Title: poglut2 (Protein O-glucosyltransferase 2), Danio rerio

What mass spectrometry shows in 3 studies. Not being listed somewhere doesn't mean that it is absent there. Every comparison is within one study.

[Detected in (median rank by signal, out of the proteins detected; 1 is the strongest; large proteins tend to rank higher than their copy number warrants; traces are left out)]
* larval trunk — no. 4000 of 6800 (1 study)
* PAC2 cells — no. 4200 of 6400 (1 study)
* embryo — no. 5000 of 7700 (1 study)